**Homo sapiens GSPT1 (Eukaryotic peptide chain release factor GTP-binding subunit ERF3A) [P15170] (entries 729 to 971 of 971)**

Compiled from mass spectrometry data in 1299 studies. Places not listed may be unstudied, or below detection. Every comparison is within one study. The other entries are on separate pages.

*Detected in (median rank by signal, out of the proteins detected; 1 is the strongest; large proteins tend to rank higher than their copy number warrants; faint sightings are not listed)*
  HFF cells infected with parasites (Toxoplasma gondii with Homo sapiens): #2300 of 4000 (1 study)
  femoral artery: #2200 of 3600 (1 study)
  jejunal enterocytes: #2800 of 6200 (1 study)
  myocardium: #1900 of 2800 (1 study)
  parietal cortex: #2200 of 3700 (1 study)
  cerebellum: #2300 of 3900 (1 study)
  Purkinje cells: #2200 of 3400 (1 study)
  pheochromocytoma cells: #2300 of 3600 (1 study)
  bronchoalveolar lavage fluid: #2200 of 3200 (2 studies, 1300 to 3100)
  jejunal mucosa: #3100 of 6400 (1 study)
  meninges: #2200 of 3100 (1 study)
  right atrial appendage: #2500 of 3900 (1 study)
  skull: #2300 of 3300 (1 study)
  bile duct: #3000 of 4600 (1 study)
  telencephalic organoids: #4100 of 5900 (1 study)

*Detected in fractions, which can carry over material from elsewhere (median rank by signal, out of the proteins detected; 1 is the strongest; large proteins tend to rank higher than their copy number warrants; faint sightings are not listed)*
  fibroblasts, cytosol (Homo sapiens with Murine respirovirus): #110 of 5900 (1 study)
  fibroblasts, cytosol: #120 of 6100 (1 study)
  JEG-3 cells, extracellular vesicles: #130 of 1600 (1 study)
  HEK293 cells, cytosol: #220 of 3500 (1 study)
  IMR-90 cells, insoluble fraction: #440 of 7300 (1 study)
  Huh7 cells, culture medium: #210 of 1400 (1 study)
  MOLM-13 cells, mitochondria: #270 of 2100 (1 study)
  Expi293F cells, extracellular vesicles: #340 of 2900 (1 study)
  HEK293T cells, microsomes: #520 of 6400 (1 study)
  LAPC-4 cells, extracellular vesicles: #490 of 5600 (1 study)
  MEG-01 cells, secretome: #330 of 2300 (1 study)
  MDA-MB-231 cells, sheddome supernatant: #310 of 2100 (1 study)
  MCF-7 cells, extracellular vesicles: #320 of 2000 (1 study)
  K562 cells, NP-40-soluble fraction: #540 of 5400 (1 study)
  HEK293 cells, culture medium: #380 of 2500 (1 study)
  fibroblasts, organelles (Homo sapiens with Murine respirovirus): #640 of 6700 (1 study)
  IMR-90 cells, soluble fraction: #670 of 7100 (1 study)
  fibroblasts, organelles: #650 of 6700 (1 study)
  LS1034 cells, culture medium: #600 of 5700 (1 study)
  spinal cord, synaptoneurosomes: #600 of 5500 (1 study)
  BLaER1 cells, chromatin: #570 of 4800 (1 study)
  HBEC34-KT cells, culture medium: #590 of 5000 (1 study)
  seminal plasma, extracellular vesicles: #400 of 2200 (1 study)
  Jurkat cells, extracellular vesicles: #540 of 4100 (2 studies, 370 to 710)
  brain microvascular endothelial cells, extracellular vesicles: #450 of 2900 (1 study)
  RPE1 cells, DNA-protein cross-links: #400 of 2200 (1 study)
  HEK293F cells, cytoplasm: #660 of 5700 (1 study)
  JEG-3 cells, extracellular vesicles (Homo sapiens with Zika virus): #360 of 1600 (1 study)
  HEK293T cells, FUS droplets: #450 of 2400 (1 study)
  iPSC-derived cortical neurons, insoluble fraction: #530 of 3200 (1 study)
  16HBE14o- cells, microvesicles: #580 of 3800 (1 study)
  iPSC-derived astrocytes, culture medium: #540 of 3100 (1 study)
  HEK293 cells, nucleoplasm: #610 of 4000 (1 study)
  MDA-MB-231 cells, cytosol: #660 of 4200 (1 study)
  PANC-1 cells, extracellular vesicles: #510 of 2500 (1 study)
  pancreatic cancer stem cells, culture medium: #380 of 1400 (1 study)
  pancreatic cancer cells, culture medium: #380 of 1300 (1 study)
  PANC-1 cells, culture medium: #560 of 2800 (1 study)
  MIA PaCa-2 cells, culture medium: #550 of 2600 (2 studies, 470 to 630)
  bronchial epithelial cells, mucus: #680 of 4000 (1 study)
  platelets, secretome: #470 of 1900 (1 study)
  U937 cells, culture medium: #500 of 2100 (1 study)
  RPE1 cells, chromatin: #750 of 4600 (1 study)
  HEK293F cells, cytosol: #620 of 2900 (1 study)
  Huh7 cells, cytoplasm: #890 of 5700 (1 study)
  RKO cells, culture medium: #550 of 2200 (1 study)
  naive pluripotent stem cells, chromatin: #890 of 5600 (1 study)
  engineered vascular tissue, ECM-enriched extract (guanidine): #1100 of 7800 (1 study)
  HCT116 cells, cytoplasm: #620 of 2700 (1 study)
  RPMI 8226 cells, cell surface: #500 of 1700 (1 study)
  engineered vascular tissue, soluble extract: #1100 of 8100 (1 study)
  glioblastoma cells, culture medium: #580 of 2400 (1 study)
  apoptotic bodies, extracellular vesicles: #590 of 2200 (1 study)
  nasal epithelial cells, mucus: #790 of 4000 (1 study)
  white matter, extracellular vesicles: #790 of 3500 (1 study)
  kidney organoids, extracellular matrix: #800 of 3500 (1 study)
  fetal cortex cerebroids, cellular CHAPS-soluble fraction: #710 of 2700 (1 study)
  pancreatic ductal adenocarcinoma cells, secretome: #750 of 3100 (1 study)
  fibroblasts, nucleus (Homo sapiens with Murine respirovirus): #1100 of 6600 (1 study)
  NGP cells, plasma membrane: #1100 of 5500 (1 study)
  kidney organoids, cellular fraction: #930 of 4100 (1 study)
  pancreatic cancer cell lines, culture medium: #940 of 4100 (1 study)
  16HBE14o- cells, microvesicles (Homo sapiens with Mycobacteroides abscessus): #980 of 4500 (1 study)
  LNCaP cells, extracellular vesicles: #910 of 3800 (1 study)
  brain, sarkosyl-insoluble fraction: #740 of 2500 (1 study)
  fetal cortex cerebroids, insoluble extracellular matrix fraction: #740 of 2500 (1 study)
  fibroblasts, nucleus: #1200 of 6600 (1 study)
  SW480 cells, culture medium: #1100 of 5100 (1 study)
  fetal cortex cerebroids, soluble ECM fraction: #800 of 2800 (1 study)
  plasma cells, cell surface: #950 of 3500 (1 study)
  iPSC-derived astrocytes, extracellular vesicles: #980 of 3600 (1 study)
  PC-3 cells, extracellular vesicles: #1000 of 3600 (1 study)
  lung cancer cell lines, culture medium: #1100 of 4100 (1 study)
  MDA-MB-231 cells, membranes: #1100 of 4300 (1 study)
  iPSC-derived astrocytes, extracellular vesicles (Homo sapiens with JC polyomavirus): #1100 of 3600 (1 study)
  HEK293 cells, soluble fraction: #1200 of 4300 (1 study)
  cancer-associated fibroblasts, culture medium: #1100 of 4100 (1 study)
  PC-3 cells, membranes: #1200 of 4600 (1 study)
  cerebral cortex, synaptoneurosomes: #1400 of 5400 (1 study)
  colorectal cancer cell lines, culture medium: #1200 of 4100 (1 study)
  neuroblastoma xenograft, plasma membrane: #1300 of 4400 (1 study)
  A549 cells, late endosomes (Homo sapiens with Influenza A virus): #1800 of 7200 (1 study)
  metastatic melanoma tissue, extracellular vesicles: #1700 of 6000 (1 study)
  A549 cells, early endosomes (Homo sapiens with Influenza A virus): #2000 of 7400 (1 study)

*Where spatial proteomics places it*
  cytosol: HFFF2 cells, U2OS cells, HEK293 cells, SGBS adipocytes, SGBS preadipocytes, THP-1 cells, iNeurons, HaCaT cells, iPSC-CMs, A549 cells

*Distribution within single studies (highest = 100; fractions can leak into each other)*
  haematopoietic and lymphoid cancer cell lines 100, pleura cancer cell lines 85, autonomic ganglia cancer cell lines 81, breast cancer cell lines 64, down to biliary tract cancer cell lines 39
  liver sinusoidal endothelial cells 100, hepatic stellate cells 59, Kupffer cells 39, hepatocytes 36
  UT-7 cells 100, SET-2 cells 87, KG-1 cells 71, U-937 cells 68, down to Kasumi-1 cells 29
  TT cells 100, COR-L24 cells 57, KYSE-270 cells 54, SU.86.86 cells 46
  MKN cells 100, NUGC cells 85, HFE cells 48
  fractions of trophectoderm stem cells: extracellular vesicles 100, whole 66, nanovesicles 28
  Hep3B cells 100, HepG2 cells 85, HuH-6 cells 81, Huh7 cells 72, down to SNU-387 cells 42
  AsPC-1 cells 100, SW1990 cells 99, PANC-1 cells 86, MIA PaCa-2 cells 68, down to HPAC cells 43
  Hep3B cells 100, HepG2 cells 85, Huh-6 cells 81, Huh7 cells 72, down to SNU-387 cells 42
  PANC-1 cells 100, PANC-1 and stellate cell co-culture 91, pancreatic stellate cells 13
  bone marrow reticulocytes 100, reticulocytes 49, red blood cells 5
  fractions of neural stem cells: cytosol 100, whole 92, nucleus 35
  fractions of HEK293T cells: whole 100, microsomes 94, REEP5-positive ER membrane vesicles 55
  fractions of aorta: anion exchange early peak 100, anion exchange late peak 28, whole extract 13

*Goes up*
  PeS-9 (4 µM, 48 h) vs DMSO vehicle — human 22Rv1 prostate cancer cells — 1.9x (n=3)
  Crohn's disease affected area vs control — ascending colon biopsies from pediatric patients — 1.9x (n=32)
  EBV infection (2 days) vs uninfected — primary B cells isolated from human peripheral blood and cultured — 1.8x (n=3)
  EBV infection (4 days) vs uninfected — primary B cells isolated from human peripheral blood and cultured — 2x (n=3)
  EBV infection (7 days) vs uninfected — primary B cells isolated from human peripheral blood and cultured — 1.7x (n=3)
  EBV infection (14 days) vs uninfected — primary B cells isolated from human peripheral blood and cultured — 1.5x (n=3)
  EBV infection (28 days) vs uninfected — primary B cells isolated from human peripheral blood and cultured — 1.4x (n=3)
  bone marrow (immature) reticulocytes vs circulating reticulocytes — human bone marrow reticulocytes vs human circulating reticulocytes isolated from peripheral blood — 1.9x (n=4)
  triple-negative breast tumor vs matched adjacent non-tumor tissue — surgically resected breast tissue from patients with triple-negative breast cancer — 2.1x (n=9)
  SARS-CoV-2 infection (24 h) vs mock — human Calu-3 cells — 2.2x (n=3)
  SARS-CoV infection (48 h) vs mock — human Huh7 hepatoma cells — 1.3x (n=3)
  chronic BRAF-inhibitor resistant vs parental, both DMSO-treated — human K029A melanoma cells — 2x (n=3)
  ATP6V1E1 knockdown vs non-targeting control — lysosomes isolated by Lyso-IP from human K562 CRISPRi cells (total lysosomal extract) — 1.4x (n=3)
  chromophobe renal cell carcinoma tumour vs adjacent healthy kidney tissue — adjacent non-tumour kidney tissue from patients with chromophobe renal cell carcinoma — 2.2x (n=10)
  lymphocyte-rich hepatocellular carcinoma vs adjacent normal tissue — formalin-fixed paraffin-embedded liver tissue from patients with hepatocellular carcinoma — 1.9x (n=13)
  signet ring carcinoma cells vs non-cancerous epithelial cells — laser-microdissected cells from formalin-fixed prostate tissue of a patient with signet ring cell carcinoma — 2x (n=3)
  12 h after enzymatic dissociation vs undissociated monolayer — human induced pluripotent stem cell-derived retinal pigment epithelium monolayers — 1.3x (n=3)
  48 h after enzymatic dissociation vs undissociated monolayer — human induced pluripotent stem cell-derived retinal pigment epithelium monolayers — 1.5x (n=3)
  7 days after wounding vs 1 day after wounding — full-thickness skin biopsies from leg wounds of healthy older adults — 1.4x (n=14)
  reconditioning with whole blood vs decellularized — tissue-engineered human veins — 1.4x (n=15)
  etoposide-resistant WERI-ETOR vs parental WERI-RB1 — human WERI-RB1 retinoblastoma cells — 1.9x (n=5)

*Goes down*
  ARDS vs healthy control — sorted CD14++CD16- classical blood monocytes of adults — 2.4x (n=4)
  adipogenic differentiation (14 days) vs undifferentiated — human bone marrow-derived mesenchymal stromal cells expanded in culture — 2.6x (n=5)
  TWS119 (7 µmol/L) vs DMSO — chronically stimulated human primary CD8+ T cells expanded in culture — 1.6x (n=3)
  day 25 vs day 0 of differentiation — human cerebral organoids derived from stem cells — 1.4x (n=4)
  cortical organoids (IDMA medium) vs undifferentiated iPSCs — 10-week cortical organoids differentiated from human induced pluripotent stem cells vs human induced pluripotent stem cells (UCLiOO017-A-1 line) — 1.7x (n=3)
  cortical organoids (BrainPhys medium) vs undifferentiated iPSCs — 10-week cortical organoids differentiated from human induced pluripotent stem cells vs human induced pluripotent stem cells (UCLiOO017-A-1 line) — 1.6x (n=3)
  STM METTL3 inhibitor vs DMSO — cultured human cells — 1.4x (n=4)
  120 days of differentiation vs undifferentiated stem cells — human neocortex-derived neuroepithelial stem cell cultures — 4.1x (n=2)
  embryoid body differentiation vs undifferentiated stem cells — embryoid bodies differentiated from human HS980 embryonic stem cells vs human HS980 embryonic stem cells — 1.3x (n=3)
  cerebral amyloid angiopathy vs non-demented controls (Braak 0-3) — frontal cortex tissue homogenates from human donors — 1.5x (n=5)
  MRPS27 knockout vs wild type — human HEK293 cells — 1.5x (n=4)
  BI03058451 (1 µM, 24 h) vs DMSO — human HEK293 cells — 6.9x (n=3)
  BI01590068 (1 µM, 24 h) vs DMSO — human HEK293 cells — 1.8x (n=3)
  CC-885 (1 µM, 24 h) vs DMSO — human HEK293 cells — 6.3x (n=3)
  day 12 of hepatogenic differentiation vs day 0 undifferentiated — human induced pluripotent stem cells undergoing hepatogenic differentiation — 2.2x (n=4)
  day 12 of HC3X differentiation vs day 0 undifferentiated — human induced pluripotent stem cells undergoing hepatogenic differentiation — 2.2x (n=4)
  day 20 of HC3X differentiation vs day 0 undifferentiated — human induced pluripotent stem cells undergoing hepatogenic differentiation — 2.2x (n=4)
  venetoclax-azacitidine resistant subline vs parental — human HL-60 acute myeloid leukemia cells — 2.4x (n=4)
  induced hepatocytes vs iPSCs, both control — induced hepatocytes differentiated from human iPSCs in culture vs human induced pluripotent stem cells — 2.6x (n=5)
  day 4 vs day 0 of neuronal differentiation — H9 human embryonic stem cells differentiating into induced neurons by NGN2 induction — 1.5x (n=2)
  day 6 vs day 0 of neuronal differentiation — H9 human embryonic stem cells differentiating into induced neurons by NGN2 induction — 1.6x (n=2)
  day 8 vs day 0 of neuronal differentiation — H9 human embryonic stem cells differentiating into induced neurons by NGN2 induction — 1.6x (n=2)
  day 10 vs day 0 of neuronal differentiation — H9 human embryonic stem cells differentiating into induced neurons by NGN2 induction — 1.4x (n=2)
  day 12 vs day 0 of neuronal differentiation — H9 human embryonic stem cells differentiating into induced neurons by NGN2 induction — 1.4x (n=2)
  9 days of differentiation vs undifferentiated iPSCs — human iPSC-derived NGN2-induced glial-free excitatory neurons (igNeurons) differentiated from iPSCs — 1.8x (n=3)
  day 40 neurons vs undifferentiated iPSCs — human iPSC-derived NGN2-induced glial-free excitatory neurons (igNeurons) differentiated from iPSCs — 2.3x (n=3)
  day 14 of neuronal differentiation vs undifferentiated iPSCs — human KOLF2.1J iPSCs differentiated into neurons in culture — 1.5x (n=5)
  day 7 of differentiation vs day 0 iPSCs — human Ff-I01 iPSCs differentiated into hepatocyte-like cells in 2D culture — 2.3x (n=3)
  day 9 of differentiation vs day 0 iPSCs — human Ff-I01 iPSCs differentiated into hepatocyte-like cells in 2D culture — 1.9x (n=3)
  day 11 of differentiation vs day 0 iPSCs — human Ff-I01 iPSCs differentiated into hepatocyte-like cells in 2D culture — 2.5x (n=3)
  day 13 of differentiation vs day 0 iPSCs — human Ff-I01 iPSCs differentiated into hepatocyte-like cells in 2D culture — 2.9x (n=3); this study has 2 more such comparisons
  PMA vs untreated, in SNORD127-inactivated cells — human K562 cells with SNORD127 gene inactivated — 1.6x (n=3)
  day 15 of differentiation vs day 0, wild type — human LUHMES cells differentiated towards neurons in culture — 1.8x (n=3)
  lung adenocarcinoma vs matched adjacent normal lung — surgically resected lung tissue from lung adenocarcinoma patients — 2x (n=22)
  palbociclib (7 days) vs DMSO, in serum-containing medium — human MDA-MB-231 breast cancer cells — 1.4x (n=2)
  formalin-fixed paraffin-embedded vs fresh frozen preservation — WHO grade I meningioma tumour tissue from patients — 1.5x (n=8)
  E14 (1 µM, 18 h) vs DMSO — human MM.1S multiple myeloma cells — 25x (n=4)
  ONECUT2 induction with doxycycline vs uninduced — human NCI-H510 small cell lung cancer cells with doxycycline-inducible ONECUT2 — 1.7x (n=4)
  3D neurosphere culture vs 2D monolayer culture — iPSC-derived neural stem cells from human donors — 1.7x (n=5)
  5 uM brequinar (24 h) vs DMSO — human PaTu-8902 pancreatic cancer cells — 1.6x (n=3)
  500 nM brequinar (7 days) vs DMSO — human PaTu-8902 pancreatic cancer cells — 1.9x (n=3)
  5 uM brequinar (7 days) vs DMSO — human PaTu-8902 pancreatic cancer cells — 1.8x (n=3)
  erythrocytes vs circulating reticulocytes — human erythrocytes isolated from peripheral blood vs human circulating reticulocytes isolated from peripheral blood — 8.2x (n=4)
  day 3 vs day 0 of neuronal induction, 2D culture — human ReNcell neural stem cells differentiated into neurons — 1.4x (n=2)
  day 8 vs day 0 of neuronal induction, 2D culture — human ReNcell neural stem cells differentiated into neurons — 1.3x (n=2)
  day 18 vs day 0 of neuronal induction, 2D culture — human ReNcell neural stem cells differentiated into neurons — 1.3x (n=2)
  differentiated vs undifferentiated, wild type — human SH-SY5Y neuroblastoma cells — 1.6x (n=3)
  retinoic acid in 10% FBS for 6 days vs undifferentiated — human SH-SY5Y neuroblastoma cells — 1.7x (n=3)
  retinoic acid then retinoic acid plus TPA in 10% FBS for 6 days vs undifferentiated — human SH-SY5Y neuroblastoma cells — 1.6x (n=3)
  FB23-2 (8 µM, 24 h) vs DMSO — patient-derived SU-DIPGXIII diffuse midline glioma cells — 1.8x (n=3)
  TA shRNA knockdown vs wild type (10 days) — human WaGa Merkel cell carcinoma cells — 1.6x (n=3)

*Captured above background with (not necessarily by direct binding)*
  CAR-BirA BioID vs control construct — streptavidin pull-downs from human 16HBE bronchial epithelial cells — 16x (n=4)
  TurboID-KCNK3 pull-down vs YFP or empty-vector control — streptavidin pull-downs of biotinylated proteins from human cells expressing TurboID constructs — 3.7x (n=4)
  biotin labeling vs no biotin, both after bafilomycin A1 pretreatment — streptavidin pull-downs from human cells expressing miniTurbo-OPTN-GFP — 14x (n=4)
  45S rRNA FISH+ labeling vs control — streptavidin pull-downs of biotinylated proteins from fixed human cultured cells — 2.4x (n=3)
  ATP5A pull-down vs mitochondrial-targeted control, empty vector, DMSO — streptavidin pull-downs of mitochondrial fractions from human cultured cells expressing TurboID (BF) fusions — 2x (n=3)
  TurboID-PARP7 pull-down vs parental cells without TurboID — streptavidin pull-downs of biotinylated proteins from human HAP1 cells — 41x (n=3)
  anti-Protrudin immunoprecipitation vs no-antibody control — immunoprecipitates from DSP-crosslinked human HCT116 cells — 3.3x (n=3)
  RNPS1 C-terminal deletion-TurboID vs NLS-TurboID control — streptavidin pull-downs of biotinylated proteins from human HEK293 Flp-In T-REx cells expressing FLAG-TurboID constructs — 5.1x (n=4)
  RNPS1 RRM-TurboID vs NLS-TurboID control — streptavidin pull-downs of biotinylated proteins from human HEK293 Flp-In T-REx cells expressing FLAG-TurboID constructs — 3.9x (n=4)
  TurboID-SCAPER pull-down vs untagged cells, both with combretastatin A4 — streptavidin pull-downs of biotinylated proteins from human Flp-In T-REx HEK293 cells — 20x (n=2)
  TTC33-EGFP pull-down vs non-tagged control — anti-GFP pull-downs from human HEK293-derived cells — quantified only in TTC33-EGFP (n=3)
  hydroxylamine-treated (S-palmitoylated protein enrichment) vs no hydroxylamine control — acyl-biotin exchange streptavidin pull-downs from human HEK293 cells — 11x (n=4)
  APEX2-SEC12 vs APEX2 alone, in parental cells — human 293T cells expressing APEX2 alone or APEX2-tagged ER exit site components — 2.3x (n=4)
  APEX2-SEC23B vs APEX2 alone, in parental cells — human 293T cells expressing APEX2 alone or APEX2-tagged ER exit site components — 2.1x (n=4)
  APEX2-SEC12 vs APEX2 alone, in TECPR2 mutant cells — human 293T cells expressing APEX2 alone or APEX2-tagged ER exit site components — 2.4x (n=4)
  APEX2-SEC16A vs APEX2 alone, in TECPR2 mutant cells — human 293T cells expressing APEX2 alone or APEX2-tagged ER exit site components — 2.6x (n=4)
  APEX2-SEC31A vs APEX2 alone, in TECPR2 mutant cells — human 293T cells expressing APEX2 alone or APEX2-tagged ER exit site components — 2.5x (n=4)
  TurboID::SQSTM1 pull-down vs TurboID alone — streptavidin pull-downs of biotinylated proteins from human HEK-293T cells transduced with lentiviral constructs — 2.8x (n=4)
  FLAG-USP19 pull-down vs FLAG-MXRA8 pull-down — anti-FLAG pull-downs from human HEK293T cells — 2.4x (n=4)
  FLAG-GAPDH pull-down vs FLAG-GFP alone, both with conjugation-defective ISG15-AA — anti-FLAG pull-downs from human HEK293T cells co-expressing the ISG15 conjugation enzymes E1, E2 and E3 — 2.1x (n=3)
  Kv1.3-TurboID fusion pull-down vs non-TurboID control pull-down — streptavidin pull-downs of biotinylated proteins from human Jurkat T cells — 86x (n=3)
  IFNAR2-TurboID vs Lyn11-GFP-TurboID, no IFN-α2 — streptavidin pull-downs of biotinylated proteins from human MRC-5/hTERT lung fibroblasts expressing TurboID fusions — 3.5x (n=3)
  IFNAR2-TurboID vs Lyn11-GFP-TurboID, both with IFN-α2 for 20 min — streptavidin pull-downs of biotinylated proteins from human MRC-5/hTERT lung fibroblasts expressing TurboID fusions — 3.9x (n=3)
  IFNAR2-TurboID vs Lyn11-GFP-TurboID, both with IFN-α2 for 60 min — streptavidin pull-downs of biotinylated proteins from human MRC-5/hTERT lung fibroblasts expressing TurboID fusions — 3.5x (n=3)
  anti-BOLL pull-down vs IgG control pull-down — immunoprecipitates from oocyte-like cells differentiated from human H9 embryonic stem cells with BMP4 and BOLL overexpression — 7.2x (n=2)
  endocytosed biotinylated capture vs control capture, hypoxia — streptavidin pull-downs from patient-derived glioblastoma culture U3017MG — 6.2x (n=3)
  TurboID-CSN5 with biotin vs without biotin — streptavidin pull-downs from human RPMI8226 cells expressing TurboID-CSN5 — 2.2x (n=3)
  APEX2-CCNF biotinylation with biotin-phenol vs without biotin-phenol — streptavidin pull-downs from human SH-SY5Y cells stably expressing myc-APEX2-CCNF — 2.7x (n=3)
  G3BP1-APEX vs NES-APEX pull-down, both with QUMA-1 and arsenate stress — streptavidin pull-downs of APEX-biotinylated proteins from tetracycline-induced human U2OS cells under sodium arsenate stress — 2.5x (n=4)
  biotin-labelled surface pull-down vs no-biotin control — surface-biotinylated proteins from human U-87 MG glioblastoma cells — quantified only in U87 biotin (n=3)

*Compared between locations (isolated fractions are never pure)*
  embryonal carcinoma cells vs foreskin fibroblasts — Homo sapiens — 1.6x higher (n=3)
  anion exchange early peak vs protein extract — guanidine-HCl extracts of thoracic aortic aneurysm tissue from patients — 7.5x higher (n=3)
  anion exchange late peak vs early peak — guanidine-HCl extracts of thoracic aortic aneurysm tissue from patients — 3.3x lower (n=3)
  nucleus vs cytosol, resting cells — Homo sapiens CD4+ T cells — 3.1x lower (n=3)
  membrane/organelle fraction vs cytosol, resting cells — Homo sapiens CD4+ T cells — 2.9x lower (n=3)
  isolated cerebral vessels vs bulk cortical tissue — cortical brain tissue of healthy adult humans — 4.5x lower (n=4)
  nucleus vs cytoplasm in mock-infected cells — Homo sapiens cultured cells — 8x lower (n=4)
  cultured fibroblasts vs cultured keratinocytes — Homo sapiens — 2.4x higher (n=5)
  fibroblastic foci vs IPF alveoli — laser-capture microdissected formalin-fixed lung tissue from humans — 1.8x higher (n=12)
  HCT116 vs HCT15 cells, both with BSA vehicle — Homo sapiens — 1.5x lower (n=6)
  nuclear fraction vs cytoplasmic fraction — Homo sapiens HEK293F cells — 9.7x lower (n=4)
  Huh-7 Lunet hepatoma cells vs HEK293 cells — Homo sapiens — 1.8x lower (n=4)
  neurites vs somata, wild-type ZNF804A — Homo sapiens iPSC-derived cortical neurons — 1.7x higher (n=5)
  liver sinusoidal endothelial cells vs hepatocytes — Homo sapiens — 2.8x higher (n=3)
  nucleus vs whole cell input — human neural stem cells — 2.4x lower (n=4)
  nucleus vs cytosol — human neural stem cells — 2.8x lower (n=4)
  islets vs exocrine tissue, non-pregnant — Homo sapiens — 1.6x lower (n=6)
  PC3 vs 22RV1 cells, both vehicle controls in full medium — Homo sapiens — 3.8x higher (n=2)
  fast-twitch vs slow-twitch fibers, before training — Homo sapiens skeletal muscle fibers — 1.7x higher (n=5)
  small extracellular vesicles vs cell lysate — human SW480 colorectal cancer cells — 2.6x lower (n=3)
  large extracellular vesicles vs cell lysate — human SW480 colorectal cancer cells — 2.4x lower (n=3)
  small extracellular vesicles vs cell lysate — human SW620 colorectal cancer cells — 3.3x lower (n=3)
  large extracellular vesicles vs cell lysate — human SW620 colorectal cancer cells — 4x lower (n=3)
  extracellular vesicles vs whole cell lysate — Homo sapiens trophectoderm stem cells — 1.6x higher (n=6)

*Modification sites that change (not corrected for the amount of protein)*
  K208 acetylation (P15170): MS-275 (3 µM, 24 h) vs untreated — human HAP1 cells — 1.7x higher (n=3)
  S62 phosphorylation (P15170): 10% serum (10 min) vs untreated — human MIA PaCa-2 cells — 6.5x higher (n=4)
  S62 phosphorylation (P15170): vvDD-IL2 vaccinia virus infection vs mock — human PANC-1 pancreatic carcinoma cells — 1.8x higher (n=4)